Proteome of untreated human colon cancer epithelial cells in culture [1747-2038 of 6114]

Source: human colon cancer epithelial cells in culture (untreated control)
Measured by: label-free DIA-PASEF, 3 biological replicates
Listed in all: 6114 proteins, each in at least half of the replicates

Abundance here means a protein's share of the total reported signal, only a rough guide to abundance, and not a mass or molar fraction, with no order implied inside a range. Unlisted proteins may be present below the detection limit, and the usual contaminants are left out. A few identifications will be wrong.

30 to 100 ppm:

AASDHPPT
ACACA
ACAD9
ACOT9
ADD1
ADK
ADPRS
ADSL
ADSS2
AGK
AHCYL1
AK3
AKAP8L
ALCAM
AP1B1
AP1G1
AP1M1
AP1M2
ARFIP1
ARHGAP18
ARHGEF7
ARID1A
ARL2
ARL6IP4
ARPC5L
ASF1A
ASF1B
ATE1
ATG3
ATP1B1
ATP6V1G1
ATXN2
BAG6
BAIAP2L1
BICD2
BMS1
BPNT1
C11orf54
C8orf33
CALD1
CBL
CDK11B
CDK9
CHCHD2
COIL
CPSF1
CPSF7
CSNK2A2
CTNNBL1
CUL1
CUL3
DCAF7
DCP1A
DCTD
DCUN1D5
DDX27
DDX52
DDX54
DDX56
DIABLO
DLG3
DNAJC13
DNMT1
DNTTIP2
DPY30
DRG2
DTD1
EEPD1
EHD1
EPS15L1
EPS8L2
ERI1
ERLIN1
ESYT1
ETFB
EXOSC1
EXOSC10
EXOSC2
EXOSC3
EXOSC6
EXOSC7
EXOSC8
FAM120A
FAM241B
FAM98A
FAM98B
FHL2
FKBP10
FKBP5
FLYWCH2
FNTA
FNTB
FUCA1
FUNDC2
GAA
GALK1
GEMIN6
GIGYF2
GNAS
GPRC5A
HBS1L
HCFC1
HDHD5
HEATR1
HEBP2
HIBCH
HPF1
HSPA14
IDH3B
IGF2BP3
ILKAP
IMP3
INPP1
INTS13
INTS4
ISY1
IWS1
KIF13B
KIF2C
KLC1
KMT2A
KTN1
LAD1
LAMP2
LAMTOR1
LARP1
LRBA
LRPAP1
LSS
MAK16
MAPKAPK3
MCMBP
MCTS1
MIA3
MINPP1
MLEC
MORF4L1
MPRIP
MRPL13
MRPL37
MRPL41
MRPL50
MSI2
MTCH2
MTFP1
MYO5A
NAGLU
NCBP1
NDUFA11
NDUFAF2
NEDD8
NELFA
NELFB
NELFE
NHP2
NIT2
NMD3
NME3
NOC3L
NOC4L
NT5DC3
NUDT1
NUFIP2
NUP133
NUP58
NUP98
OS9
OSBP
OXCT1
OXSR1
PARVA
PDCD10
PDS5A
PDXDC1
PEA15
PGLS
PGM2
PLOD3
PMPCB
PNPT1
POLB
POLDIP3
POLR1E
POLR2I
POLR2J
POP7
PPA2
PPIE
PPIL3
PPP1R7
PPP1R9B
PPT1
PRP4K
PRPF38B
PRPSAP1
PRR14
PTGES2
PTGFRN
PTK2
PURA
PUS1
QDPR
RABEP1
RABGGTB
RANBP2
RAP1GDS1
RBM12
RBM33
RBP7
RCL1
RFC3
RFC4
RHEB
RIPOR1
RNMT
ROCK2
RPL26L1
RPRD1B
RRP12
RUFY1
SAMM50
SART1
SBDS
SCAF8
SEC16A
SEC22B
SH3D19
SHCBP1
SHMT1
SLC16A1
SLC25A12
SLC25A4
SLC25A6
SLC2A1
SMARCB1
SMC1A
SMC4
SNAP29
SNRNP40
SNX2
SPCS2
SQOR
SRI
SRPK1
SSU72
STAG2
STAT1
STUB1
STX7
SUCLA2
SUCLG1
SUPT7L
TBCB
TBL2
TBL3
TCERG1
THOC3
THUMPD1
TIMM8A
TMEM33
TP53BP1
TPD52L1
TPP2
TRIO
TRIP13
TRMT1
TST
TUBG1
TWF2
TXNL4A
UBA3
UBA6
UBAC1
UBLCP1
UBTF
UGP2
UMPS
UNC45A
USP15
UTP14A
WDR36
WDR48
WDR74
WDR82
WDSUB1
WTAP
XRCC4
YRDC
ZC3HAV1
ZCCHC2
ZNF503
ZNF622